## RPL18C (Large ribosomal subunit protein eL18x) in Arabidopsis thaliana [Q940B0]

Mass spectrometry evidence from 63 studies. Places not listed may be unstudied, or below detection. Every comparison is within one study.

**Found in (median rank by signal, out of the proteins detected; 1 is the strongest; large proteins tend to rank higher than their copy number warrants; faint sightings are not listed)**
mature pollen: rank 7 of 3700 (1 study)
embryo: rank 23 of 1900 (1 study)
cultured cells: rank 57 of 3500 (3 studies, 50 to 150)
cell suspension culture: rank 89 of 4800 (1 study)
whole plant: rank 130 of 4600 (5 studies, 85 to 330)
seedling (Arabidopsis thaliana with Actinacidiphila bryophytorum): rank 160 of 2400 (1 study)
shoot: rank 240 of 4400 (5 studies, 81 to 3800)
seedling (Arabidopsis thaliana with Actinacidiphila cocklensis): rank 200 of 2400 (1 study)
dry seed: rank 220 of 2800 (1 study)
leaf: rank 240 of 2500 (11 studies, middle half 190 to 450)
seedling: rank 350 of 3800 (16 studies, middle half 140 to 770)
root: rank 590 of 5700 (6 studies, 65 to 2400)
seed: rank 540 of 4600 (2 studies, 130 to 940)
rosette: rank 510 of 3100 (4 studies, 100 to 1200)
leaf epidermis (Arabidopsis thaliana with Fusarium graminearum): rank 1200 of 3600 (1 study)
leaf epidermis: rank 2100 of 3700 (1 study)

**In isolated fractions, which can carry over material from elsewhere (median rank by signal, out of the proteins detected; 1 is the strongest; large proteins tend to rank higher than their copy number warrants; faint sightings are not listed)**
inflorescence, nuclei-enriched extract: rank 37 of 3200 (1 study)
root, plasma membrane: rank 78 of 4800 (1 study)
leaf, cell wall: rank 55 of 2300 (1 study)
seed, monosomes: rank 110 of 6300 (1 study)
cell suspension culture, soluble fraction: rank 200 of 6000 (1 study)
leaf, membranes: rank 130 of 2600 (1 study)
leaf, Golgi apparatus: rank 120 of 730 (1 study)
leaf nuclei, nuclear extract: rank 180 of 1600 (1 study)
pollen, mitochondria: rank 180 of 880 (1 study)
shoot, thylakoids: rank 400 of 2600 (1 study)
seed, polysomes: rank 570 of 5300 (1 study)
cultured cells, clathrin-coated vesicles: rank 590 of 3400 (1 study)
cotyledon, soluble fraction: rank 440 of 1800 (1 study)

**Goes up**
8 h high light vs normal light [leaves of 5-week-old Arabidopsis thaliana Col-0 plants]: 1.9x (n=4)
26 h vs 6 h after imbibition [seeds of Arabidopsis thaliana Col-0]: 9.8x (n=3)
bpg2 mutant with heterozygous uS10c deletion vs wild type [3-day-old Arabidopsis thaliana seedlings]: 1.6x (n=3)

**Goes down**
72 h vs 48 h after imbibition [seeds of Arabidopsis thaliana Col-0]: 30x (n=3)
Cvi-0 vs Col-0, imbibed seeds, monosomal fraction [seeds of Arabidopsis thaliana accession Cvi-0 vs seeds of Arabidopsis thaliana accession Col-0]: 10x (n=3)
Cvi-0 vs Col-0, imbibed seeds, polysomal fraction [seeds of Arabidopsis thaliana accession Cvi-0 vs seeds of Arabidopsis thaliana accession Col-0]: 2.2x (n=3)
150 mM NaCl for 2 days vs untreated, in Col-0 [seedlings of Arabidopsis thaliana Col-0]: 3x (n=3)
nitrogen starvation vs control with nitrogen, in atg7 knockout [Arabidopsis thaliana plants]: 1.9x (n=4)